Small molecules in raw tomato fruit (Solanum lycopersicum, globe type) by negative-mode LC-MS

Globe tomatoes bought at grocery stores were washed, chopped, freeze-dried and powdered, and the powder was analysed by reversed-phase LC-MS in negative ion mode. Tomato fruit is acidic mainly because of citric acid and carries flavonoids in its skin.

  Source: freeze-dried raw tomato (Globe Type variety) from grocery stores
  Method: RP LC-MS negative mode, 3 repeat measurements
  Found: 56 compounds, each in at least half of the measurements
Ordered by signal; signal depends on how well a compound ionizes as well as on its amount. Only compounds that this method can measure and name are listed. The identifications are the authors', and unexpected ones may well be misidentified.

1. Citric acid
2. Pyroglutamic acid
3. Aconitic acid
4. Naringenin
5. Coumaroylquinic acid
6. Pyruvic acid
7. Histidine
8. 3-Hydroxydecanoic acid
9. Uridine
10. Rutin
11. Caffeic acid
12. FA 7:0
13. Pantothenic acid
14. Butyric acid or Isobutyric acid
15. FA 8:0
16. Galactosylglycerol
17. 5,6-Dihydrouridine
18. Xanthosine
19. Inosine
20. 3-Hydroxyoctanoic acid
21. Pantetheine
22. Phosphopantetheine
23. Glycerol
24. 2'-O-Methyluridine
25. 2-Aminoadipic acid
26. N6-Acetyllysine
27. 4-Hydroxycinnamic acid
28. Indoleacetylaspartic acid
29. N-Acetylmethionine
30. FA 6:0
31. NAD+
32. Digalactosylglycerol (tentative)
33. Abscisic acid
34. 4-Hydroxybenzoic acid
35. FA 22:2
36. 2'-AMP
37. 5-Methyluridine
38. Phosphoethanolamine
39. Salidroside
40. S-Adenosylhomocysteine
41. Coniferin
42. Thymine
43. Phenylacetylaspartic acid
44. O-Sulfotyrosine
45. LPA 18:2 (tentative)
46. FA 20:2
47. N6-Carbamoylthreonyladenosine
48. Pantoic acid
49. FA 22:1
50. cis-Urocanic acid
51. 3-Hydroxyhexanoic acid
52. Gentisic acid
53. Ferulic acid
54. 3-(3-Amino-3-carboxypropyl)uridine (tentative)
55. N-Acetylphenylalanine
56. FMN

Citric acid accounts for most of the signal, consistent with its role as the principal acid of ripe tomato. Naringenin, a flavanone abundant in tomato peel, and rutin, the main tomato flavonol glycoside, are among the phenolics detected alongside coumaroylquinic and caffeic acids.